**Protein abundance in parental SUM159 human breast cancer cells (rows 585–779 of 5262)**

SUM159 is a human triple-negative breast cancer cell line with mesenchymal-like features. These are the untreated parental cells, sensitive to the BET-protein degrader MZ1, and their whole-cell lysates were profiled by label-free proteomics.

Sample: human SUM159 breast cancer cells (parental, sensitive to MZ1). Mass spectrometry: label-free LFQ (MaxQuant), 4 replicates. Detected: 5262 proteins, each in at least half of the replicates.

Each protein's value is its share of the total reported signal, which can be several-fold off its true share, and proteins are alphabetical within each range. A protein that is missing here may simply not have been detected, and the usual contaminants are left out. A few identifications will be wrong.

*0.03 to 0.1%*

| Gene | Protein name |
| --- | --- |
| CD109 | CD109 antigen |
| COPE | Coatomer subunit epsilon |
| DDT/DDTL | D-dopachrome decarboxylase |
| FDPS | Farnesyl pyrophosphate synthase |
| FKBP10 | Peptidyl-prolyl cis-trans isomerase FKBP10 |
| FTH1 | Ferritin heavy chain |
| HEXB | Beta-hexosaminidase subunit beta |
| LAP3 | Cytosol aminopeptidase |
| LIMA1 | LIM domain and actin-binding protein 1 |
| NOP58 | Nucleolar protein 58 |
| PSMB4 | Proteasome subunit beta type-4 |
| PSMC5 | 26S proteasome regulatory subunit 8 |
| RAB14 | Ras-related protein Rab-14 |
| RCC2 | Protein RCC2 |
| RPLP1 | Large ribosomal subunit protein P1 |
| SEC22B | Vesicle-trafficking protein SEC22b |
| SRP14 | Signal recognition particle 14 kDa protein |
| THRAP3 | Thyroid hormone receptor-associated protein 3 |
| TMED10 | Transmembrane emp24 domain-containing protein 10 |
| TNPO1 | Transportin-1 |
| TPD52L2 | Tumor protein D54 |
| VAT1 | Synaptic vesicle membrane protein VAT-1 homolog |

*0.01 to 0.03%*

| Gene | Protein name |
| --- | --- |
| ACAA2 | 3-ketoacyl-CoA thiolase, mitochondrial |
| ACACA | Acetyl-CoA carboxylase 1 |
| ACADVL | Very long-chain specific acyl-CoA dehydrogenase, mitochondrial |
| ACSL3 | Fatty acid CoA ligase Acsl3 |
| ACSL4 | Long-chain-fatty-acid--CoA ligase 4 |
| ACTG1 | Actin, cytoplasmic 2 |
| ADSL | Adenylosuccinate lyase |
| AGPS | Alkyldihydroxyacetonephosphate synthase, peroxisomal |
| AHSA1 | Activator of 90 kDa heat shock protein ATPase homolog 1 |
| AIFM1 | Apoptosis-inducing factor 1, mitochondrial |
| AK2 | Adenylate kinase 2, mitochondrial |
| AKR1A1 | Aldo-keto reductase family 1 member A1 |
| ALDH7A1 | Alpha-aminoadipic semialdehyde dehydrogenase |
| ALDH9A1 | 4-trimethylaminobutyraldehyde dehydrogenase |
| ALYREF | THO complex subunit 4 |
| ANP32B | Acidic leucine-rich nuclear phosphoprotein 32 family member B |
| AP1B1 | AP-1 complex subunit beta-1 |
| AP2M1 | AP-2 complex subunit mu |
| API5 | Apoptosis inhibitor 5 |
| ARHGAP1 | Rho GTPase-activating protein 1 |
| ATP5PF | ATP synthase peripheral stalk subunit F6, mitochondrial |
| ATP6V1A | V-type proton ATPase catalytic subunit A |
| B2M | Beta-2-microglobulin |
| BLVRA | Biliverdin reductase A |
| BLVRB | Flavin reductase (NADPH) |
| C1QBP | Complement component 1 Q subcomponent-binding protein, mitochondrial |
| CAT | Catalase |
| CAV1 | Caveolin-1 |
| CCNB1 | G2/mitotic-specific cyclin-B1 |
| CDC37 | Hsp90 co-chaperone Cdc37 |
| CDK1 | Cyclin-dependent kinase 1 |
| CLTA | Clathrin light chain A |
| CMPK1 | UMP-CMP kinase |
| CNDP2 | Cytosolic non-specific dipeptidase |
| COL12A1 | Collagen alpha-1(XII) chain |
| COMT | Catechol O-methyltransferase |
| COPZ1 | Coatomer subunit zeta-1 |
| COX4I1 | Cytochrome c oxidase subunit 4 isoform 1, mitochondrial |
| COX5B | Cytochrome c oxidase subunit 5B, mitochondrial |
| CRTAP | Cartilage-associated protein |
| CSNK2A1/CSNK2A3 | Casein kinase II subunit alpha |
| CYRIB | CYFIP-related Rac1 interactor B |
| DDX27 | Probable ATP-dependent RNA helicase DDX27 |
| DDX6 | Probable ATP-dependent RNA helicase DDX6 |
| DKC1 | H/ACA ribonucleoprotein complex subunit DKC1 |
| DLD | Dihydrolipoyl dehydrogenase, mitochondrial |
| DNAJA1 | DnaJ homolog subfamily A member 1 |
| DNM1L | Dynamin-1-like protein |
| DPP3 | Dipeptidyl peptidase 3 |
| DRG1 | Developmentally-regulated GTP-binding protein 1 |
| ECHS1 | Enoyl-CoA hydratase, mitochondrial |
| ECPAS | Proteasome adapter and scaffold protein ECM29 |
| EFHD2 | EF-hand domain-containing protein D2 |
| EHD1 | EH domain-containing protein 1 |
| EIF3D | Eukaryotic translation initiation factor 3 subunit D |
| EIF3M | Eukaryotic translation initiation factor 3 subunit M |
| EIF4G2 | Eukaryotic translation initiation factor 4 gamma 2 |
| EIF5 | Eukaryotic translation initiation factor 5 |
| EIF5B | Eukaryotic translation initiation factor 5B |
| ERH | Enhancer of rudimentary homolog |
| ERP44 | Endoplasmic reticulum resident protein 44 |
| FABP5 | Fatty acid-binding protein 5 |
| FARSA | Phenylalanine--tRNA ligase alpha subunit |
| FKBP3 | Peptidyl-prolyl cis-trans isomerase FKBP3 |
| GCLM | Glutamate--cysteine ligase regulatory subunit |
| GLS | Glutaminase kidney isoform, mitochondrial |
| GTF2I | General transcription factor II-I |
| H1-3 | Histone H1.3 |
| HARS1 | Histidine--tRNA ligase, cytoplasmic |
| HMGB3 | High mobility group protein B3 |
| HNRNPUL1 | Heterogeneous nuclear ribonucleoprotein U-like protein 1 |
| HP1BP3 | Heterochromatin protein 1-binding protein 3 |
| HPCAL1 | Hippocalcin-like protein 1 |
| IARS2 | Isoleucine--tRNA ligase, mitochondrial |
| JUP | Junction plakoglobin |
| KPNA2 | Importin subunit alpha-1 |
| LARP1 | La-related protein 1 |
| LASP1 | LIM and SH3 domain protein 1 |
| LETM1 | Mitochondrial proton/calcium exchanger protein |
| LMAN2 | Vesicular integral-membrane protein VIP36 |
| MACROH2A1 | Core histone macro-H2A.1 |
| MANF | Mesencephalic astrocyte-derived neurotrophic factor |
| MCM2 | DNA replication licensing factor MCM2 |
| MCM4 | DNA replication licensing factor MCM4 |
| MCM5 | DNA replication licensing factor MCM5 |
| MCM6 | DNA replication licensing factor MCM6 |
| ME1 | NADP-dependent malic enzyme |
| ME2 | NAD-dependent malic enzyme, mitochondrial |
| MKI67 | Proliferation marker protein Ki-67 |
| MTCH2 | Mitochondrial carrier homolog 2 |
| MTDH | Protein LYRIC |
| MTHFD1L | Monofunctional C1-tetrahydrofolate synthase, mitochondrial |
| MYBBP1A | Myb-binding protein 1A |
| NAP1L4 | Nucleosome assembly protein 1-like 4 |
| NCAPD2 | Condensin complex subunit 1 |
| NSF | Vesicle-fusing ATPase |
| NUCB1 | Nucleobindin-1 |
| NUP155 | Nuclear pore complex protein Nup155 |
| NUP93 | Nuclear pore complex protein Nup93 |
| NUTF2 | Nuclear transport factor 2 |
| OTUB1 | Ubiquitin thioesterase OTUB1 |
| P4HA1 | Prolyl 4-hydroxylase subunit alpha-1 |
| PABPC4 | Polyadenylate-binding protein 4 |
| PACSIN2 | Protein kinase C and casein kinase substrate in neurons protein 2 |
| PDCD6 | Programmed cell death protein 6 |
| PDLIM5 | PDZ and LIM domain protein 5 |
| PFDN2 | Prefoldin subunit 2 |
| PGRMC1 | Membrane-associated progesterone receptor component 1 |
| PICALM | Phosphatidylinositol-binding clathrin assembly protein |
| PLOD2 | Procollagen-lysine,2-oxoglutarate 5-dioxygenase 2 |
| PNPT1 | Polyribonucleotide nucleotidyltransferase 1, mitochondrial |
| POLD4 | DNA polymerase delta subunit 4 |
| PPM1G | Protein phosphatase 1G |
| PREP | Prolyl endopeptidase |
| PSMB2 | Proteasome subunit beta type-2 |
| PSMB3 | Proteasome subunit beta type-3 |
| PSMB5 | Proteasome subunit beta type-5 |
| PSMB8 | Proteasome subunit beta type-8 |
| PSMD7 | 26S proteasome non-ATPase regulatory subunit 7 |
| PUF60 | Poly(U)-binding-splicing factor PUF60 |
| RAD23B | UV excision repair protein RAD23 homolog B |
| RANGAP1 | Ran GTPase-activating protein 1 |
| RBM14 | RNA-binding protein 14 |
| RBM3 | RNA-binding protein 3 |
| RCC1 | Regulator of chromosome condensation |
| RECQL | ATP-dependent DNA helicase Q1 |
| RPP38 | Ribonuclease P protein subunit p38 |
| RSL1D1 | Ribosomal L1 domain-containing protein 1 |
| RTRAF | RNA transcription, translation and transport factor protein |
| S100A13 | Protein S100-A13 |
| SARNP | SAP domain-containing ribonucleoprotein |
| SARS1 | Serine--tRNA ligase, cytoplasmic |
| SBDS | Ribosome maturation protein SBDS |
| SDHA | Succinate dehydrogenase [ubiquinone] flavoprotein subunit, mitochondrial |
| SEC23A | Protein transport protein Sec23A |
| SEPTIN11 | Septin-11 |
| SERBP1 | SERPINE1 mRNA-binding protein 1 |
| SERPINB1 | Leukocyte elastase inhibitor |
| SERPINB5 | Serpin B5 |
| SERPINB6 | Serpin B6 |
| SFXN1 | Sideroflexin-1 |
| SLC1A5 | Neutral amino acid transporter B(0) |
| SLC25A6 | ADP/ATP translocase 3 |
| SMARCA5 | SWI/SNF-related matrix-associated actin-dependent regulator of chromatin subfamily A member 5 |
| SMC1A | Structural maintenance of chromosomes protein 1A |
| SNRPA1 | U2 small nuclear ribonucleoprotein A' |
| SNRPD3 | Small nuclear ribonucleoprotein Sm D3 |
| SNU13 | NHP2-like protein 1 |
| SPART | Spartin |
| SQSTM1 | Sequestosome-1 |
| SRP68 | Signal recognition particle subunit SRP68 |
| SRPRA | Signal recognition particle receptor subunit alpha |
| SRPRB | Signal recognition particle receptor subunit beta |
| STAT3 | Signal transducer and activator of transcription 3 |
| STMN1 | Stathmin |
| STOML2 | Stomatin-like protein 2, mitochondrial |
| STT3A | Dolichyl-diphosphooligosaccharide--protein glycosyltransferase subunit STT3A |
| TGFBI | Transforming growth factor-beta-induced protein ig-h3 |
| TMOD3 | Tropomodulin-3 |
| TMX1 | Thioredoxin-related transmembrane protein 1 |
| TNKS1BP1 | 182 kDa tankyrase-1-binding protein |
| TOMM70 | Mitochondrial import receptor subunit TOM70 |
| TPM1 | Tropomyosin alpha-1 chain |
| TRIP13 | Pachytene checkpoint protein 2 homolog |
| TTLL12 | Tubulin--tyrosine ligase-like protein 12 |
| UBA2 | SUMO-activating enzyme subunit 2 |
| UBAP2L | Ubiquitin-associated protein 2-like |
| UBE2I | SUMO-conjugating enzyme UBC9 |
| UBE2L3 | Ubiquitin-conjugating enzyme E2 L3 |
| UBE2L6 | Ubiquitin/ISG15-conjugating enzyme E2 L6 |
| UGGT1 | UDP-glucose:glycoprotein glucosyltransferase 1 |
| UGP2 | UTP--glucose-1-phosphate uridylyltransferase |
| USP5 | Ubiquitin carboxyl-terminal hydrolase 5 |